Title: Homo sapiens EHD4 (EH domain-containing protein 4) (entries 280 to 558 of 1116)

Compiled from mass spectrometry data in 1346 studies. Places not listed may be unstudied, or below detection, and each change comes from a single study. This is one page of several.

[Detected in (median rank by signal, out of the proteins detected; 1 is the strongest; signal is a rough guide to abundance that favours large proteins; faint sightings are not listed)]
HFFF-TERT fibroblasts (Homo sapiens with Human betaherpesvirus 5); rank 1200 of 7000 (2 studies, 1100 to 1300)
skin organoid epidermis; rank 1200 of 7100 (1 study)
adrenal gland; rank 1200 of 6300 (3 studies, 690 to 1400)
HaCaT cells; rank 740 of 2500 (9 studies, middle half 700 to 760)
SQ20B cells; rank 840 of 3200 (1 study)
exocrine pancreas parenchyma; rank 730 of 2500 (1 study)
neuroepithelial stem cells; rank 840 of 3200 (1 study)
SF188 cells; rank 780 of 2800 (1 study)
U2OS cells; rank 1100 of 5200 (18 studies, middle half 920 to 1500)
pancreatic tumor epithelium; rank 830 of 3200 (1 study)
pancreatic tumor stroma; rank 650 of 1900 (1 study)
LNCaP AI cells; rank 1200 of 6700 (1 study)
HBLAK cells; rank 730 of 2400 (1 study)
mammary epithelial and breast cancer cell lines; rank 980 of 4300 (1 study)
CFPAC-1 cells; rank 700 of 2200 (2 studies, 580 to 810)
THP-1 macrophages; rank 1000 of 4800 (9 studies, middle half 670 to 1100)
TIG-3 cells; rank 1200 of 6700 (1 study)
ACHN cells; rank 880 of 3400 (1 study)
oral squamous cell carcinoma tissue; rank 620 of 1700 (1 study)
HBEC3-KT cells; rank 1000 of 4600 (1 study)
MCF7 and T47D cells; rank 1300 of 7400 (1 study)
SNU-387 cells; rank 1200 of 6300 (2 studies, 740 to 1700)
MCF10A cells; rank 1000 of 4500 (10 studies, middle half 940 to 1400)
cultured adipocytes; rank 1200 of 6000 (1 study)
AsPC-1 cells; rank 970 of 4000 (3 studies, 920 to 1500)
AC16 cells; rank 1200 of 6500 (2 studies, 1100 to 1300)
HPNE cells; rank 1100 of 4900 (1 study)
enteroids; rank 1200 of 6300 (1 study)
HFE cells; rank 630 of 1700 (1 study)
colon mucosa; rank 950 of 3700 (4 studies, 650 to 1200)
mesenchymal stem cells; rank 1200 of 6300 (3 studies, 1000 to 1400)
esophagus; rank 900 of 3400 (5 studies, 610 to 1300)
tumor pericytes; rank 1200 of 5600 (1 study)
Huh7 cells (Homo sapiens with MERS coronavirus); rank 1300 of 6900 (1 study)
lymph node; rank 700 of 2000 (1 study)
bile; rank 700 of 2000 (2 studies, 670 to 740)
WM239A cells; rank 1300 of 7200 (1 study)
HGEK-16 gingival keratinocytes (Homo sapiens with Aggregatibacter actinomycetemcomitans); rank 910 of 3300 (1 study)
UPMD2 cells; rank 890 of 3200 (1 study)
Ramos cells; rank 1200 of 5500 (4 studies, 640 to 2400)
K029A cells; rank 1300 of 6600 (1 study)
KURAMOCHI cells; rank 1100 of 5100 (1 study)
pancreatic stroma; rank 720 of 2000 (1 study)
Hs 578T cells; rank 1200 of 5600 (2 studies, 920 to 1500)
SW620 cells; rank 1300 of 6500 (5 studies, 880 to 1600)
BxPC-3 cells; rank 790 of 2400 (1 study)
Huh1 cells; rank 1200 of 5900 (2 studies, 1200 to 1300)
intestinal epithelial cell monolayers; rank 1200 of 5500 (1 study)
colorectal tumor; rank 1000 of 4000 (5 studies, 910 to 1400)
MDA-MB-415 cells; rank 1000 of 4000 (1 study)
THP-1 cells; rank 1100 of 4600 (18 studies, middle half 770 to 1900)
HFF-1 cells; rank 1100 of 4700 (4 studies, 940 to 2100)
ascending colon; rank 790 of 2300 (1 study)
keratinocytes; rank 1100 of 4100 (6 studies, 360 to 1600)
786-O cells; rank 720 of 1900 (2 studies, 620 to 830)
HGEK-16 gingival keratinocytes (Homo sapiens with Aggregatibacter aphrophilus); rank 960 of 3300 (1 study)
THP-1 cells (Homo sapiens with Semliki Forest virus); rank 1200 of 4900 (1 study)
hTERT RPE-1 cells; rank 1400 of 7100 (3 studies, 590 to 1800)
BT-549 cells; rank 1300 of 5900 (4 studies, 840 to 1500)
A673 cells; rank 1300 of 5900 (2 studies, 1000 to 1500)
gastric cancer cell lines; rank 1400 of 7500 (1 study)
Hs 766T cells; rank 820 of 2400 (2 studies, 760 to 880)
breast lobules; rank 500 of 900 (1 study)
colon cancer cells; rank 1300 of 6100 (1 study)
OVCAR-3 cells; rank 1400 of 7300 (3 studies, 910 to 2500)
induced regulatory T cells; rank 1000 of 3500 (1 study)
tubulointerstitium; rank 610 of 1300 (1 study)
pancreatic stellate cells; rank 1100 of 4200 (1 study)
A1847 cells; rank 1100 of 4400 (1 study)
meninges; rank 950 of 3100 (1 study)
HPAC cells; rank 840 of 2400 (3 studies, 680 to 910)
temporal artery; rank 1100 of 4200 (1 study)
iPSC-derived retinal pigment epithelium; rank 1500 of 7600 (1 study)
spleen; rank 980 of 3200 (1 study)
colon submucosa/wall; rank 950 of 3000 (1 study)
articular chondrocytes; rank 1500 of 7200 (1 study)
naive B cells; rank 990 of 3300 (2 studies, 180 to 1800)
olfactory mucosa; rank 1000 of 3300 (1 study)
HCC1937 cells; rank 1100 of 4100 (1 study)
SiHa cells (Homo sapiens with Human papillomavirus type 16); rank 1100 of 3900 (1 study)
astrocytes; rank 1100 of 4000 (3 studies, 1000 to 1200)
mesangial cells; rank 1400 of 6800 (1 study)
intermediate monocytes; rank 1100 of 4100 (1 study)
bone marrow-derived mesenchymal stromal cells; rank 450 of 650 (1 study)
patient-derived tumoroids; rank 1400 of 6600 (1 study)
Caki-2 cells; rank 1000 of 3300 (1 study)
NCI-H1568 cells; rank 1500 of 7200 (1 study)
TEX cells; rank 1500 of 6800 (1 study)
Huh7 cells; rank 1500 of 7300 (10 studies, middle half 1300 to 2200)
iPSC-derived astrocytes (Homo sapiens with JC polyomavirus); rank 1500 of 7600 (1 study)
MRC-5 cells; rank 1200 of 4700 (2 studies, 860 to 1600)
SW1710 cells; rank 890 of 2500 (1 study)
BEAS-2B cells; rank 1300 of 5200 (2 studies, 790 to 1800)
GP2d cells; rank 1400 of 6200 (1 study)
NCI-H1975 cells; rank 1300 of 5500 (2 studies, 1300 to 1400)
SEM cells; rank 1600 of 8100 (1 study)
143B cells; rank 1200 of 4500 (1 study)
bladder cancer cell lines; rank 1200 of 4900 (1 study)
BT-474 cells; rank 1400 of 5800 (4 studies, 1000 to 1700)
HGEK-16 gingival keratinocytes (Homo sapiens with Aggregatibacter aphrophilus with Aggregatibacter actinomycetemcomitans); rank 1000 of 3300 (1 study)
KYSE-270 cells; rank 1600 of 8300 (1 study)
epidermis of skin equivalent; rank 1100 of 3700 (1 study)
PL45 cells; rank 900 of 2500 (1 study)
OV81.2 cells; rank 1500 of 7200 (1 study)
Patu-T cells; rank 950 of 2800 (1 study)
SCC13 cells; rank 1200 of 4400 (1 study)
transplanted colon organoids; rank 1200 of 4700 (1 study)
platelets; rank 1100 of 3500 (5 studies, 540 to 1600)
RC-K8 cells; rank 1600 of 7800 (1 study)
BT-20 cells; rank 1400 of 6000 (2 studies, 1300 to 1500)
nasal epithelium ALI culture (Homo sapiens with Severe acute respiratory syndrome coronavirus 2); rank 1200 of 4300 (1 study)
hepatic stellate cells; rank 1500 of 6400 (1 study)
NCH82 cells; rank 930 of 2600 (1 study)
NCI-H929 cells; rank 1700 of 8500 (1 study)
HPDE cells; rank 930 of 2500 (1 study)
OECM-1 cells; rank 1500 of 6700 (1 study)
T cells; rank 1200 of 3900 (6 studies, 120 to 1700)
Huh7 cells (Homo sapiens with SARS coronavirus); rank 1500 of 6500 (1 study)
occipital artery; rank 1200 of 4200 (1 study)
MRC-5 cells (Homo sapiens with Simian adenovirus Y25 with Severe acute respiratory syndrome coronavirus 2); rank 1400 of 5900 (1 study)
IMR-90 cells; rank 1600 of 7500 (1 study)
ileal surface epithelium; rank 610 of 1100 (1 study)
WM-266-4 cells; rank 930 of 2500 (1 study)
metastatic pancreatic ductal adenocarcinoma tumor; rank 1600 of 7000 (1 study)
glioblastoma cells; rank 1500 of 6400 (5 studies, 660 to 2000)
SNU-475 cells; rank 600 of 1000 (1 study)
OMM2.3 cells; rank 1100 of 3300 (1 study)
epidermis; rank 900 of 2300 (3 studies, 650 to 1500)
head and neck squamous cell carcinoma tumor; rank 1800 of 9200 (1 study)
iPSC-derived cardiomyocytes; rank 1500 of 6000 (7 studies, 690 to 2000)
rectal cancer; rank 1200 of 4000 (1 study)
bile duct; rank 1300 of 4600 (1 study)
intestinal organoids; rank 660 of 1200 (2 studies, 440 to 880)
naive pluripotent stem cells; rank 1300 of 4300 (1 study)
Flp-In T-REx 293 cells; rank 1700 of 8300 (1 study)
astrocytes (Homo sapiens with Severe acute respiratory syndrome coronavirus 2); rank 1400 of 5600 (1 study)
induced pluripotent stem cells; rank 1600 of 7300 (18 studies, middle half 1500 to 2100)
U1 cells (Homo sapiens with Human immunodeficiency virus 1); rank 1500 of 6400 (1 study)
dermal fibroblasts; rank 1400 of 5300 (10 studies, middle half 1100 to 1700)
HGEK-16 gingival keratinocytes; rank 1100 of 3100 (1 study)
cultured cancer cells; rank 1800 of 8300 (1 study)
aortic valve; rank 1200 of 3800 (1 study)
Caco-2 cells; rank 1400 of 5200 (5 studies, 1000 to 3300)
placenta; rank 980 of 2500 (1 study)
NCI-H2030 cells; rank 1500 of 5600 (2 studies, 870 to 2100)
osteoblasts; rank 1700 of 7100 (1 study)
nasal epithelium ALI culture; rank 1300 of 4300 (1 study)
CD8+ T cells; rank 970 of 2400 (2 studies, 290 to 1700)
Calu-3 cells (Homo sapiens with Severe acute respiratory syndrome coronavirus 2); rank 1700 of 7400 (4 studies, 1600 to 2100)
SK-BR-3 cells; rank 1500 of 5600 (3 studies, 1300 to 2900)
HPAF-II cells; rank 1000 of 2700 (3 studies, 770 to 1200)
PANC-1 and stellate cell co-culture; rank 940 of 2200 (1 study)
CD4+ T cells; rank 1500 of 5200 (4 studies, 990 to 2100)
trophectoderm stem cells; rank 1100 of 3000 (1 study)
293T cells (Homo sapiens with Severe acute respiratory syndrome coronavirus 2); rank 1800 of 7600 (1 study)
duodenum; rank 740 of 1300 (2 studies, 630 to 850)
blood platelets; rank 1000 of 2600 (4 studies, 870 to 1200)
synovial fibroblasts; rank 1300 of 4100 (2 studies, 1200 to 1400)
myoblasts (Homo sapiens with Zika virus); rank 1200 of 3300 (1 study)
stem cell-derived cerebral organoids; rank 1500 of 5600 (1 study)
RKO cells; rank 1500 of 5200 (9 studies, middle half 1200 to 1600)
muscle-tendon tissue; rank 1100 of 3000 (1 study)
MO3.13 cells; rank 1200 of 3200 (1 study)
ovary; rank 1200 of 3600 (2 studies, 1100 to 1400)
anus; rank 1000 of 2600 (1 study)
iPSC-derived cardiac cells; rank 1700 of 6800 (1 study)
RPMI-8226 cells; rank 1600 of 6200 (2 studies, 1300 to 2000)
MDA-MB-468 cells; rank 1600 of 6200 (4 studies, 1200 to 1800)
pancreatic duct-like organoids; rank 1500 of 5200 (2 studies, 1100 to 1800)
DLD-1 cells; rank 1300 of 3800 (9 studies, middle half 1000 to 1900)
prostate cancer cells; rank 1700 of 7100 (3 studies, 910 to 1900)
3D bone model; rank 1200 of 3300 (1 study)
ARPE-19 cells; rank 1700 of 6600 (2 studies, 1200 to 2200)
bone marrow mesenchymal progenitor cells; rank 1200 of 3500 (1 study)
CHLA-266 cells; rank 1100 of 2700 (1 study)
SW1463 cells; rank 2000 of 8600 (1 study)
cardiac fibroblasts; rank 1200 of 3200 (2 studies, 1100 to 1300)
MDA-MB-435 cells; rank 960 of 2000 (1 study)
Ishikawa cells; rank 1600 of 5400 (2 studies, 1500 to 1700)
melanoma tumor; rank 1100 of 2700 (1 study)
T47D cells; rank 1400 of 4300 (8 studies, middle half 1200 to 1600)
lymphoma cell lines; rank 2100 of 9100 (1 study)
iPSC-derived myoblasts; rank 1600 of 5700 (1 study)
H4 cells; rank 1500 of 5100 (1 study)
astrocytes (Homo sapiens with Human immunodeficiency virus 1 with Severe acute respiratory syndrome coronavirus 2); rank 1600 of 5600 (1 study)
3D intestinal model; rank 710 of 1100 (1 study)
A549-hACE2 cells (Homo sapiens with Severe acute respiratory syndrome coronavirus 2); rank 1800 of 6700 (1 study)
bone marrow mesenchymal stromal cells; rank 1500 of 4800 (2 studies, 1300 to 1700)
tumor interstitial fluid; rank 1000 of 2200 (1 study)
skull; rank 1400 of 4200 (2 studies, 1200 to 1600)
liver spheroids; rank 1300 of 3700 (2 studies, 1000 to 1600)
A549 cells (Homo sapiens with Severe acute respiratory syndrome coronavirus 2); rank 1500 of 4500 (3 studies, 1300 to 2100)
cancer cell lines; rank 1800 of 6900 (2 studies, 940 to 2700)
MM.1S cells; rank 1600 of 5400 (7 studies, 870 to 1900)
H1299 cells; rank 1900 of 7300 (3 studies, 1500 to 2000)
HL-60 cells; rank 1500 of 4600 (4 studies, 1200 to 1900)
WI-38 cells; rank 1100 of 2500 (1 study)
retina; rank 1400 of 4100 (2 studies, 1400 to 1500)
A549 cells; rank 1800 of 6400 (25 studies, middle half 1400 to 2200)
myotubes; rank 1300 of 3500 (2 studies, 1200 to 1400)
amniotic fluid; rank 930 of 1700 (2 studies, 660 to 1200)
tumor-associated macrophages; rank 1500 of 4700 (2 studies, 400 to 2700)
tear fluid; rank 1200 of 3100 (4 studies, 850 to 1500)
myoblasts; rank 1200 of 2700 (2 studies)
HFF-1 cells (Homo sapiens with Monkeypox virus); rank 1200 of 3000 (1 study)
perirhinal cortex; rank 1600 of 4900 (1 study)
blood serum; rank 830 of 1300 (1 study)
tonsil; rank 1600 of 5000 (1 study)
semen; rank 960 of 1800 (1 study)
HMEC-1 cells; rank 1300 of 3300 (1 study)
OE33 cells; rank 1500 of 4600 (2 studies, 620 to 2500)
Calu-3 cells; rank 2000 of 7400 (2 studies, 1900 to 2100)
KM12 cells; rank 1700 of 5500 (2 studies, 1300 to 2100)
A549-hACE2 cells; rank 1900 of 6700 (1 study)
carotid artery; rank 1100 of 2200 (1 study)
cartilage chondrocytes; rank 1300 of 3100 (1 study)
bronchoalveolar lavage fluid; rank 1000 of 2000 (3 studies, 740 to 1100)
sputum; rank 1100 of 2200 (2 studies, 1000 to 1100)
testis; rank 1800 of 5700 (1 study)
SK-N-SH cells (Homo sapiens with Severe acute respiratory syndrome coronavirus 2); rank 1600 of 4600 (1 study)
Ewing sarcoma xenograft tumors (Homo sapiens with Mus musculus); rank 1700 of 5600 (1 study)
HAP1 cells; rank 2000 of 7100 (10 studies, middle half 1700 to 2200)
activated CD4+ T cells; rank 1400 of 3400 (1 study)
A2780 cells; rank 2000 of 7300 (3 studies, 1800 to 2500)
skeletal muscle myotubes; rank 1400 of 3400 (2 studies, 690 to 2100)
U-87 MG cells; rank 2000 of 7400 (3 studies, 1700 to 2100)
adipose-derived stem cells; rank 1300 of 3100 (1 study)
HEL cells; rank 1800 of 5500 (1 study)
293T cells; rank 1700 of 5400 (2 studies, 1700 to 1800)
LN-18 cells; rank 1100 of 2300 (1 study)
dental pulp stem cells; rank 1600 of 4400 (1 study)
ERα-CALUX cells; rank 1600 of 4700 (1 study)
LGG275 astrocytoma cells; rank 1700 of 5300 (1 study)
JSQ-3 cells; rank 1400 of 3300 (1 study)
SCC61 cells; rank 1400 of 3300 (1 study)
MEG-01 cells; rank 2000 of 7300 (2 studies, 1700 to 2400)
NCI-H292 cells; rank 1100 of 2000 (1 study)
SUIT-2 cells; rank 1100 of 2100 (1 study)
KGN cells; rank 1500 of 4100 (3 studies, 1400 to 1800)
A549 cells (Homo sapiens with Influenza A virus); rank 2000 of 7100 (4 studies, 2000 to 2700)
air-liquid interface bronchial epithelial cultures (Homo sapiens with Rhinovirus C); rank 1100 of 1900 (1 study)
fibroblasts (Homo sapiens with Human betaherpesvirus 5); rank 2000 of 6900 (1 study)
MCF-7 cells; rank 1700 of 5000 (27 studies, middle half 1300 to 2100)
HEK293 cells; rank 1900 of 6000 (42 studies, middle half 1500 to 2300)
blastocyst; rank 1800 of 5800 (1 study)
memory T cells; rank 1800 of 5500 (1 study)
C-28/I2 cells; rank 1500 of 3800 (1 study)
primary hepatocytes; rank 1800 of 5400 (2 studies, 1600 to 2000)
Flp-In 293 cells; rank 2100 of 7700 (1 study)
trophectoderm-like cells; rank 2300 of 8600 (1 study)
limbal epithelial stem cells; rank 1600 of 4100 (1 study)
CD4+CCR6+ T cells; rank 1700 of 5000 (1 study)
aortic smooth muscle cells; rank 1800 of 5300 (1 study)
dermal interstitial fluid; rank 880 of 1300 (1 study)
U937 cells; rank 1800 of 5400 (6 studies, 510 to 2000)
H9 embryonic stem cells; rank 1700 of 4600 (1 study)
MKN cells; rank 1200 of 2200 (1 study)
HEK293T cells; rank 1800 of 5500 (39 studies, middle half 1700 to 2000)
MNT-1 cells; rank 1900 of 5800 (2 studies, 1400 to 2400)
intestinal organoid monolayers (Homo sapiens with microbial community); rank 2000 of 6300 (1 study)
RPE1 cells; rank 1500 of 3800 (4 studies, 1300 to 2200)
A549 cells (Homo sapiens with Influenza B virus); rank 1800 of 5300 (1 study)
liver; rank 1800 of 4800 (18 studies, middle half 1300 to 2000)
T-REx-293 cells; rank 2100 of 7100 (2 studies, 1700 to 2600)
esophageal epithelium; rank 1300 of 2500 (1 study)
A549-ACE2 cells (Homo sapiens with Severe acute respiratory syndrome coronavirus 2); rank 1900 of 5700 (3 studies, 1600 to 3200)
glioblastoma tumor; rank 1400 of 3100 (1 study)
451Lu cells; rank 1600 of 4000 (1 study)
distal colon; rank 1000 of 1600 (1 study)
MOLM-13 cells; rank 2000 of 5800 (3 studies, 1400 to 2200)
iPSC-derived astrocytes; rank 2100 of 6800 (4 studies, 1100 to 4400)
Capan-2 cells; rank 1300 of 2400 (3 studies, 1200 to 2200)
hepatocyte spheroids; rank 1500 of 3200 (3 studies, 1300 to 1600)
SW480 and SW620 cells; rank 1600 of 3700 (1 study)
Merkel cell carcinoma xenograft tumor (Homo sapiens with Mus musculus); rank 2700 of 11000 (1 study)
medulloblastoma tumor; rank 2400 of 8300 (1 study)
chronic lymphocytic leukemia cells; rank 1600 of 3800 (3 studies, 1500 to 2600)
embryoid bodies; rank 2200 of 7200 (1 study)
LNCaP cells; rank 2100 of 6100 (6 studies, 740 to 2700)